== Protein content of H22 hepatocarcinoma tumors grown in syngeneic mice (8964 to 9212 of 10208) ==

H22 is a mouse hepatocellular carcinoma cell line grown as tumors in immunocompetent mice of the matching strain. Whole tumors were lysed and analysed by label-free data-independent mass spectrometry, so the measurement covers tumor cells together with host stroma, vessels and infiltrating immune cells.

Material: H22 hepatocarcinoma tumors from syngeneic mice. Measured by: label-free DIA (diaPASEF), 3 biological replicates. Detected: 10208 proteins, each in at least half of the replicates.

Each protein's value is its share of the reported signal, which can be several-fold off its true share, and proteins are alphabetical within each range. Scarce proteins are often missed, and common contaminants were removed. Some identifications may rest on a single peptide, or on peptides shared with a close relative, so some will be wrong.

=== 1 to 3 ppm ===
Abcb11; Ackr3; Adamtsl4; Ago3; Aig1; Ajuba; Alpl; Amotl1; Amotl2; Ankrd26; Ap1s3; Apobec2; Arhgap19.
Arhgap21; Arl5b; Atp1b2; Atp2b2; Atp9a; B9d2; Baiap2l1; Bbc3; Bcdin3d; Bcl6; Bcor; Bfar; Bmpr1a.
Brdt; Calcrl; Camkk1; Cbx2; Cd22; Cd80; Cdk5rap2; Cdpf1; Cep135; Cgas; Chd5; Chst1; Cilp.
Cldn5; Cpe; Cradd; Ctso; Cyb561; Dapk1; Dennd11; Derpc; Dgcr6; Dnaaf2; Dnah12; Dnajb9; Dnal1.
Dppa4; Dtwd1; Dusp14; Ednra; Egfl7; Egr2; Eif1b; Elk4; Enc1; Eola1; Fads2; Fam117b; Fas.
Fbh1; Fbxo9; Fgf2; Fosl1; Fundc1; Galnt3; Gas6; Ginm1; Glcci1; Gnat1/Gnat3; Gpihbp1; Gpm6b; Gpt.
Grk3; Gtf3a; Gxylt2; Gzf1; H2bc14/H2bc18; Haghl; Havcr2; Hbegf; Hdac4; Helq; Hhat; Hic1; Hmcn2.
Hook1; Hs6st1; Hycc2; Idnk; Ifnar1; Ift122; Ift52; Ift81; Igf2bp1; Irak1; Jade3; Jak2; Jaml.
Kdelr1; Klhl26; Kmt5c; Kynu; Lag3; Lama2; Large2; Lect2; Limk1; Lpar6; Lpin3; Lrrk2; Ltbr.
Lyrm9; Map2k5; Map3k1; Map3k11; Mat1a; Mbip; Mertk; Mtrf1l; Mup1; Nectin1; Nek3; Nek4; Nlrp4c.
Nlrp4e; Nova2; Nphp3; Nr2f6; Nrbp2; Nrcam; Nrif1; Nudt22; Nus1; Ophn1; Ig kappa chain V-II region MOPC 167 (P01626); P2rx6; Pcsk9.
Pde1b; Pde3b; Peli1; Pex39; Pgap3; Phc1; Phf11a; Phkg2; Pja1; Plcb2; Plpp6; Plxdc1; Pmp2.
Poc1b; Ppm1d; Ppp1r13b; Pradc1; Prelid3b; Prkd3; Ptms; Transmembrane protein C16orf54 homolog (Q8C708); Uncharacterized protein C9orf85 homolog (Q9CQ90); Rassf4; Rbis; Rcsd1; Recql5.
Rgcc; Rhbdf2; Rhobtb3; Rhoj; Rnf135; Rnf168; Rnls; Robo2; Rtel1; Rubcn; Runx3; S100g; S100pbp.
Saa2; Sac3d1; Sash1; Scai; Scoc; Sema3a; Sema6b; Senp8; Skil; Slc19a2; Slc25a34; Slc27a6; Slc45a4.
Slc66a2; Slc9a7; Smim14; Smoc1; Snapc2; Snrnp48; Spop; Ssh2; Stard4; Stc1; Styx; Synpo2l; Taf1a.
Taf1b; Tafazzin; Talpid3; Tcap; Tdp1; Tenm4; Ticrr; Tlr1; Tmed8; Tmem164; Tmem248; Tmem268; Tnfaip3.
Tnfrsf1b; Trim2; Trim7; Trim8; Trmo; Trpt1; Tspan15; Tspyl1; Tstd2; Ttn; Tusc1; Ulk1; Vill.
Wdr19; Wdr83os; Wdr90; Zbtb45; Zfand2a; Zfand5; Zfp90; Zfpm1; Zhx2; Zhx3; Zmym5; Znf250; Znf260.
Znf628; Zswim6.